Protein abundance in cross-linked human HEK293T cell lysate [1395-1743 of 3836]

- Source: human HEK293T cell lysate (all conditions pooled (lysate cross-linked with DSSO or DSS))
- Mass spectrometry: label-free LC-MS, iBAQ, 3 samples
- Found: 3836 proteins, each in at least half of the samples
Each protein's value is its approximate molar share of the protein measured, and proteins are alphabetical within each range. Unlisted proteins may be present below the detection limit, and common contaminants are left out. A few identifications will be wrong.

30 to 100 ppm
- Mth938 domain-containing protein (AAMDC)
- Protein AAR2 homolog (AAR2)
- BRISC complex subunit Abraxas 2 (ABRAXAS2)
- Acetyl-CoA carboxylase 1 (ACACA)
- Golgi resident protein GCP60 (ACBD3)
- Actin-related protein 10 (ACTR10)
- ADP-ribosylhydrolase ARH3 (ADPRS)
- A-kinase anchor protein 12 (AKAP12)
- AMP deaminase 2 (AMPD2)
- Rabankyrin-5 (ANKFY1)
- AP-2 complex subunit beta (AP2B1)
- AP-2 complex subunit mu (AP2M1)
- AP-3 complex subunit delta-1 (AP3D1)
- AP-3 complex subunit mu-1 (AP3M1)
- AP-3 complex subunit sigma-1 (AP3S1)
- Methylthioribulose-1-phosphate dehydratase (APIP)
- DNA dC->dU-editing enzyme APOBEC-3C (APOBEC3C)
- DCC-interacting protein 13-alpha (APPL1)
- ADP-ribosylation factor-like protein 8B (ARL8B)
- Beta-arrestin-1 (ARRB1)
- Probable bifunctional dTTP/UTP pyrophosphatase/methyltransferase protein (ASMTL)
- ATP synthase F(1) complex subunit beta, mitochondrial (ATP5F1B)
- V-type proton ATPase subunit d 1 (ATP6V0D1)
- V-type proton ATPase subunit C 1 (ATP6V1C1)
- V-type proton ATPase subunit D (ATP6V1D)
- V-type proton ATPase subunit F (ATP6V1F)
- V-type proton ATPase subunit G 1 (ATP6V1G1)
- BRISC and BRCA1-A complex member 2 (BABAM2)
- BAG family molecular chaperone regulator 3 (BAG3)
- BAR/IMD domain-containing adapter protein 2-like 1 (BAIAP2L1)
- Apoptosis regulator BAX (BAX)
- B-cell receptor-associated protein 31 (BCAP31)
- Bleomycin hydrolase (BLMH)
- BolA-like protein 1 (BOLA1)
- Ribosome biogenesis protein BOP1 (BOP1)
- Bisphosphoglycerate mutase (BPGM)
- Lys-63-specific deubiquitinase BRCC36 (BRCC3)
- Ribosome biogenesis protein BRX1 homolog (BRIX1)
- Protein C10 (C12orf57)
- Splicing factor C9orf78 (C9orf78)
- Carbonic anhydrase-related protein (CA8)
- Calcium/calmodulin-dependent protein kinase type II subunit delta (CAMK2D)
- Adenylyl cyclase-associated protein 2 (CAP2)
- Caspase-3 (CASP3)
- Calpastatin (CAST)
- Coiled-coil domain-containing protein 12 (CCDC12)
- Coiled-coil domain-containing protein 97 (CCDC97)
- CD59 glycoprotein (CD59)
- Cyclin-dependent kinase 5 (CDK5)
- Cyclin-dependent kinase 9 (CDK9)
- Cilia- and flagella-associated protein 20 (CFAP20)
- Cilia- and flagella-associated protein 298 (CFAP298)
- Calcium homeostasis endoplasmic reticulum protein (CHERP)
- Charged multivesicular body protein 3 (CHMP3)
- Charged multivesicular body protein 4a (CHMP4A)
- Chromatin target of PRMT1 protein (CHTOP)
- Cytoskeleton-associated protein 4 (CKAP4)
- Clathrin interactor 1 (CLINT1)
- CCR4-NOT transcription complex subunit 1 (CNOT1)
- Bifunctional coenzyme A synthase (COASY)
- COMM domain-containing protein 2 (COMMD2)
- COMM domain-containing protein 3 (COMMD3)
- COMM domain-containing protein 9 (COMMD9)
- COP9 signalosome complex subunit 7a (COPS7A)
- Oxygen-dependent coproporphyrinogen-III oxidase, mitochondrial (CPOX)
- Cleavage and polyadenylation specificity factor subunit 2 (CPSF2)
- Cleavage and polyadenylation specificity factor subunit 3 (CPSF3)
- Quinone oxidoreductase (CRYZ)
- Quinone oxidoreductase-like protein 1 (CRYZL1)
- Citrate synthase, mitochondrial (CS)
- Tyrosine-protein kinase CSK (CSK)
- Casein kinase I isoform epsilon (CSNK1E)
- Cleavage stimulation factor subunit 1 (CSTF1)
- C-terminal-binding protein 1 (CTBP1)
- Src substrate cortactin (CTTN)
- Cullin-2 (CUL2)
- Cullin-3 (CUL3)
- Cullin-5 (CUL5)
- Spliceosome-associated protein CWC15 homolog (CWC15)
- Spliceosome-associated protein CWC27 homolog (CWC27)
- CWF19-like protein 1 (CWF19L1)
- Lariat debranching enzyme (DBR1)
- DDB1- and CUL4-associated factor 16 (DCAF16)
- DDB1- and CUL4-associated factor 7 (DCAF7)
- Probable ATP-dependent RNA helicase DDX23 (DDX23)
- Probable ATP-dependent RNA helicase DDX47 (DDX47)
- Pre-mRNA-splicing factor ATP-dependent RNA helicase DHX16 (DHX16)
- ATP-dependent DNA/RNA helicase DHX36 (DHX36)
- Dimethyladenosine transferase (DIMT1)
- H/ACA ribonucleoprotein complex subunit DKC1 (DKC1)
- DnaJ homolog subfamily C member 2 (DNAJC2)
- Aspartyl aminopeptidase (DNPEP)
- tRNA-dihydrouridine(47) synthase [NAD(P)(+)]-like (DUS3L)
- Dual specificity protein phosphatase 3 (DUSP3)
- Dual specificity protein phosphatase 9 (DUSP9)
- Enhancer of mRNA-decapping protein 3 (EDC3)
- Translation initiation factor eIF2B subunit gamma (EIF2B3)
- Eukaryotic initiation factor 4A-II (EIF4A2)
- Eukaryotic translation initiation factor 4E type 2 (EIF4E2)
- Elongator complex protein 2 (ELP2)
- Echinoderm microtubule-associated protein-like 4 (EML4)
- Electron transfer flavoprotein subunit beta (ETFB)
- Exosome complex component CSL4 (EXOSC1)
- Oxaloacetate tautomerase FAHD2A, mitochondrial (FAHD2A)
- Constitutive coactivator of PPAR-gamma-like protein 1 (FAM120A)
- Fanconi anemia group I protein (FANCI)
- Fragile X messenger ribonucleoprotein 1 (FMR1)
- Protein farnesyltransferase/geranylgeranyltransferase type-1 subunit alpha (FNTA)
- Galactose mutarotase (GALM)
- Gem-associated protein 2 (GEMIN2)
- GRB10-interacting GYF protein 2 (GIGYF2)
- Alpha-galactosidase A (GLA)
- GDP-mannose 4,6 dehydratase (GMDS)
- Mannose-1-phosphate guanylyltransferase regulatory subunit alpha (GMPPA)
- Guanine nucleotide-binding protein G(i) subunit alpha-3 (GNAI3)
- Guanine nucleotide-binding protein-like 1 (GNL1)
- Nucleolar GTP-binding protein 2 (GNL2)
- Guanine nucleotide-binding protein-like 3-like protein (GNL3L)
- G patch domain-containing protein 4 (GPATCH4)
- Glycerol-3-phosphate dehydrogenase 1-like protein (GPD1L)
- G-patch domain and KOW motifs-containing protein (GPKOW)
- GPN-loop GTPase 1 (GPN1)
- Glycogen synthase kinase-3 alpha (GSK3A)
- Glycogen synthase kinase-3 beta (GSK3B)
- Transcription initiation factor IIB (GTF2B)
- E3 ubiquitin-protein ligase HECTD1 (HECTD1)
- Protein HEXIM1 (HEXIM1)
- Hexokinase-2 (HK2)
- Porphobilinogen deaminase (HMBS)
- High mobility group nucleosome-binding domain-containing protein 5 (HMGN5)
- Heterogeneous nuclear ribonucleoprotein U-like protein 2 (HNRNPUL2)
- Histone PARylation factor 1 (HPF1)
- Peroxisomal multifunctional enzyme type 2 (HSD17B4)
- Intraflagellar transport protein 27 homolog (IFT27)
- NF-kappa-B essential modulator (IKBKG)
- Importin-8 (IPO8)
- Isochorismatase domain-containing protein 1 (ISOC1)
- IST1 homolog (IST1)
- Inositol-3-phosphate synthase 1 (ISYNA1)
- Inositol-tetrakisphosphate 1-kinase (ITPK1)
- Uncharacterized protein KIAA1143 (KIAA1143)
- Kinesin-like protein KIF11 (KIF11)
- Kinesin-like protein KIF2A (KIF2A)
- Kinesin light chain 1 (KLC1)
- Kinesin light chain 2 (KLC2)
- Glutathione S-transferase LANCL1 (LANCL1)
- La-related protein 4 (LARP4)
- LIM and SH3 domain protein 1 (LASP1)
- Galectin-related protein (LGALSL)
- DNA ligase 1 (LIG1)
- Protein lin-28 homolog B (LIN28B)
- Lamin-B1 (LMNB1)
- Leucine-rich repeat flightless-interacting protein 1 (LRRFIP1)
- Protein LSM12 (LSM12)
- Protein LSM14 homolog B (LSM14B)
- Acyl-protein thioesterase 1 (LYPLA1)
- Acyl-protein thioesterase 2 (LYPLA2)
- Protein LZIC (LZIC)
- Dual specificity mitogen-activated protein kinase kinase 4 (MAP2K4)
- MAPK regulated corepressor interacting protein 2 (MCRIP2)
- Male-enhanced antigen 1 (MEA1)
- Mediator of RNA polymerase II transcription subunit 20 (MED20)
- Target of rapamycin complex subunit LST8 (MLST8)
- MMS19 nucleotide excision repair protein homolog (MMS19)
- MOB-like protein phocein (MOB4)
- DNA mismatch repair protein Msh2 (MSH2)
- Diphosphomevalonate decarboxylase (MVD)
- Myb-binding protein 1A (MYBBP1A)
- H/ACA ribonucleoprotein complex non-core subunit NAF1 (NAF1)
- RNA cytidine acetyltransferase (NAT10)
- Protein NDRG2 (NDRG2)
- Serine/threonine-protein kinase Nek9 (NEK9)
- Negative elongation factor B (NELFB)
- Negative elongation factor C/D (NELFCD)
- Neudesin (NENF)
- 60S ribosomal export protein NMD3 (NMD3)
- Nucleoside diphosphate kinase homolog 7 (NME7)
- Nucleolar protein 16 (NOP16)
- Nucleolar protein 56 (NOP56)
- NudC domain-containing protein 1 (NUDCD1)
- Cleavage and polyadenylation specificity factor subunit 5 (NUDT21)
- FMR1-interacting protein NUFIP2 (NUFIP2)
- Nuclear pore complex protein Nup133 (NUP133)
- Nuclear pore complex protein Nup50 (NUP50)
- Ornithine aminotransferase, mitochondrial (OAT)
- Protein O-GlcNAcase (OGA)
- UDP-N-acetylglucosamine--peptide N-acetylglucosaminyltransferase 110 kDa subunit (OGT)
- Proteasomal ATPase-associated factor 1 (PAAF1)
- RNA polymerase II-associated factor 1 homolog (PAF1)
- Serine/threonine-protein kinase PAK 1 (PAK1)
- Poly(A) polymerase alpha (PAPOLA)
- PRKC apoptosis WT1 regulator protein (PAWR)
- PEST proteolytic signal-containing nuclear protein (PCNP)
- Pyridoxal-dependent decarboxylase domain-containing protein 1 (PDXDC1)
- PHD finger protein 6 (PHF6)
- Phospholipase A-2-activating protein (PLAA)
- Pleiotropic regulator 1 (PLRG1)
- Phosphomannomutase 2 (PMM2)
- DNA-directed RNA polymerase I subunit RPA34 (POLR1G)
- DNA-directed RNA polymerase I subunit RPA12 (POLR1H)
- DNA-directed RNA polymerase III subunit RPC1 (POLR3A)
- DNA-directed RNA polymerase III subunit RPC4 (POLR3D)
- DNA-directed RNA polymerase III subunit RPC5 (POLR3E)
- DNA-directed RNA polymerase III subunit RPC7 (POLR3G)
- Protein phosphatase 1B (PPM1B)
- Serine/threonine-protein phosphatase 2A 65 kDa regulatory subunit A beta isoform (PPP2R1B)
- Protein phosphatase 3 catalytic subunit alpha (PPP3CA)
- Calcineurin subunit B type 1 (PPP3R1)
- Serine/threonine-protein phosphatase 4 regulatory subunit 3A (PPP4R3A)
- Polyglutamine-binding protein 1 (PQBP1)
- cAMP-dependent protein kinase catalytic subunit alpha (PRKACA)
- Protein kinase C iota type (PRKCI)
- Interferon-inducible double-stranded RNA-dependent protein kinase activator A (PRKRA)
- U4/U6 small nuclear ribonucleoprotein Prp3 (PRPF3)
- Pre-mRNA-splicing factor 38A (PRPF38A)
- Protein PRRC1 (PRRC1)
- Protein PRRC2C (PRRC2C)
- Phosphoribosyltransferase domain-containing protein 1 (PRTFDC1)
- Pumilio homolog 1 (PUM1)
- Transcriptional activator protein Pur-alpha (PURA)
- Pseudouridylate synthase 1 homolog (PUS1)
- Ras-related protein Rab-4A (RAB4A)
- Ras-related protein Rab-5C (RAB5C)
- Ras-related protein Rab-8A (RAB8A/RAB8B)
- Geranylgeranyl transferase type-2 subunit alpha (RABGGTA)
- Rab-like protein 6 (RABL6)
- Ran-binding protein 10 (RANBP10)
- Ran guanine nucleotide release factor (RANGRF)
- Serine hydrolase RBBP9 (RBBP9)
- RNA-binding protein 10 (RBM10)
- RNA-binding protein 12 (RBM12)
- RNA-binding protein 25 (RBM25)
- RNA-binding protein 42 (RBM42)
- RNA-binding motif, single-stranded-interacting protein 1 (RBMS1)
- Radixin (RDX)
- ATP-dependent DNA helicase Q1 (RECQL)
- Riboflavin kinase (RFK)
- Rho-related GTP-binding protein RhoC (RHOC)
- RAB7A-interacting MON1-CCZ1 complex subunit 1 (RIMOC1)
- Serine/threonine-protein kinase RIO1 (RIOK1)
- Serine/threonine-protein kinase RIO2 (RIOK2)
- RNA ligase 1 (RLIG1)
- Ribonuclease H2 subunit B (RNASEH2B)
- E3 ubiquitin-protein ligase BRE1B (RNF40)
- Dolichyl-diphosphooligosaccharide--protein glycosyltransferase subunit 2 (RPN2)
- Ribonuclease P protein subunit p21 (RPP21)
- Ribonuclease P protein subunit p38 (RPP38)
- Ribonuclease P protein subunit p40 (RPP40)
- Regulation of nuclear pre-mRNA domain-containing protein 1B (RPRD1B)
- Ribosomal protein S6 kinase alpha-3 (RPS6KA3)
- Ribosomal protein S6 kinase beta-1 (RPS6KB1)
- Ras-related GTP-binding protein A (RRAGA/RRAGB)
- Ras suppressor protein 1 (RSU1)
- RNA polymerase-associated protein RTF1 homolog (RTF1)
- Scaffold attachment factor B1 (SAFB)
- SAP30-binding protein (SAP30BP)
- U4/U6.U5 tri-snRNP-associated protein 1 (SART1)
- Syntenin-1 (SDCBP)
- Vesicle-trafficking protein SEC22b (SEC22B)
- Protein transport protein Sec31A (SEC31A)
- Protein transport protein Sec61 subunit beta (SEC61B)
- Nucleoporin SEH1 (SEH1L)
- Septin-9 (SEPTIN9)
- Small EDRK-rich factor 2 (SERF2)
- Actin-histidine N-methyltransferase (SETD3)
- Histone-lysine N-methyltransferase SETD7 (SETD7)
- Kanadaptin (SLC4A1AP)
- STE20-like serine/threonine-protein kinase (SLK)
- Structural maintenance of chromosomes protein 1A (SMC1A)
- Structural maintenance of chromosomes protein 3 (SMC3)
- Survival of motor neuron-related-splicing factor 30 (SMNDC1)
- Synaptosomal-associated protein 23 (SNAP23)
- Spartin (SPART)
- Kinetochore protein Spc25 (SPC25)
- Spectrin beta chain, non-erythrocytic 1 (SPTBN1)
- Sequestosome-1 (SQSTM1)
- Serine/arginine-rich splicing factor 4 (SRSF4)
- RNA polymerase II subunit A C-terminal domain phosphatase SSU72 (SSU72)
- Signal transducer and activator of transcription 1-alpha/beta (STAT1)
- Serine/threonine-protein kinase 4 (STK4)
- Striatin-4 (STRN4)
- Transcription elongation factor SPT6 (SUPT6H)
- Transcription initiation factor TFIID subunit 10 (TAF10)
- Tax1-binding protein 3 (TAX1BP3)
- TBC1 domain family member 13 (TBC1D13)
- TBC1 domain family member 15 (TBC1D15)
- TBC1 domain family member 4 (TBC1D4)
- Tubulin-specific chaperone C (TBCC)
- Tubulin-specific chaperone D (TBCD)
- TRPM8 channel-associated factor 1 (TCAF1)
- Transcription elongation regulator 1 (TCERG1)
- Treacle protein (TCOF1)
- Tyrosyl-DNA phosphodiesterase 2 (TDP2)
- Telomere length regulation protein TEL2 homolog (TELO2)
- tRNA (guanine(6)-N(2))-methyltransferase THUMP3 (THUMPD3)
- TIMELESS-interacting protein (TIPIN)
- Thymidine kinase, cytosolic (TK1)
- Transducin-like enhancer protein 3 (TLE3)
- Transportin-2 (TNPO2)
- EKC/KEOPS complex subunit TP53RK (TP53RK)
- Tropomyosin alpha-1 chain (TPM1)
- Pseudouridylate synthase TRUB1 (TRUB1)
- U5 small nuclear ribonucleoprotein TSSC4 (TSSC4)
- Tetratricopeptide repeat protein 38 (TTC38)
- Tetratricopeptide repeat protein 9C (TTC9C)
- Gamma-taxilin (TXLNG)
- Thioredoxin domain-containing protein 9 (TXNDC9)
- U2 snRNP-associated SURP motif-containing protein (U2SURP)
- Ubiquitin-conjugating enzyme E2 G1 (UBE2G1)
- Ubiquitin-conjugating enzyme E2 G2 (UBE2G2)
- Putative E3 ubiquitin-protein ligase UBR7 (UBR7)
- Ubiquitin recognition factor in ER-associated degradation protein 1 (UFD1)
- UTP--glucose-1-phosphate uridylyltransferase (UGP2)
- Protein unc-45 homolog A (UNC45A)
- Cytochrome b-c1 complex subunit 6, mitochondrial (UQCRH)
- Ubiquitin carboxyl-terminal hydrolase 11 (USP11)
- Ubiquitin carboxyl-terminal hydrolase 15 (USP15)
- Vesicle-associated membrane protein-associated protein B/C (VAPB)
- von Hippel-Lindau disease tumor suppressor (VHL)
- Vacuolar protein sorting-associated protein VTA1 homolog (VTA1)
- WD repeat and HMG-box DNA-binding protein 1 (WDHD1)
- WD repeat-containing protein 44 (WDR44)
- WD repeat-containing protein 82 (WDR82)
- Telomerase Cajal body protein 1 (WRAP53)
- ATPase WRNIP1 (WRNIP1)
- Pre-mRNA-splicing regulator WTAP (WTAP)
- Exportin-7 (XPO7)
- Transcriptional coactivator YAP1 (YAP1)
- Synaptobrevin homolog YKT6 (YKT6)
- YTH domain-containing family protein 3 (YTHDF3)
- Protein archease (ZBTB8OS)
- Zinc finger CCCH-type antiviral protein 1 (ZC3HAV1)
- Zinc finger CCCH-type antiviral protein 1-like (ZC3HAV1L)
- Zinc finger CCHC domain-containing protein 8 (ZCCHC8)
- AN1-type zinc finger protein 6 (ZFAND6)
- CAAX prenyl protease 1 homolog (ZMPSTE24)
- BUB3-interacting and GLEBS motif-containing protein ZNF207 (ZNF207)
- Cytoplasmic 60S subunit biogenesis factor ZNF622 (ZNF622)
- Centromere/kinetochore protein zw10 homolog (ZW10)

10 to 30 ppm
- A-kinase anchor protein 8 (AKAP8)
- Ataxin-2 (ATXN2)
- UPF0489 protein C5orf22 (C5orf22)
- Cytoplasmic FMR1-interacting protein 1 (CYFIP1)
- Deoxycytidylate deaminase (DCTD)
- Protein IMPACT (IMPACT)
- Cation-dependent mannose-6-phosphate receptor (M6PR)
- Metastasis-associated protein MTA2 (MTA2)
- Synaptosomal-associated protein 29 (SNAP29)
- Kinetochore protein Spc24 (SPC24)